## Dgkg Diacylglycerol kinase gamma in Rattus norvegicus [P49620]

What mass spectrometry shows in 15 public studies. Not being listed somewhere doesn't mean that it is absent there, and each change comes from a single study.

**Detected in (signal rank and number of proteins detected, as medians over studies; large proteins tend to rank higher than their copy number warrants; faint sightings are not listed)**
- hippocampus [#1400 of 5600 (5 studies, 770 to 3000)]
- lateral septum [#1200 of 3800 (1 study)]
- cerebellum molecular layer [#1900 of 5100 (1 study)]
- frontal cortex [#2300 of 6700 (1 study)]
- cerebral cortex [#2000 of 3900 (1 study)]
- brain [#2300 of 3900 (3 studies, 2200 to 2700)]
- spinal cord [#3400 of 6000 (2 studies, 2800 to 4000)]
- medial amygdala [#3000 of 4500 (1 study)]
- cerebellar white matter [#3300 of 4900 (1 study)]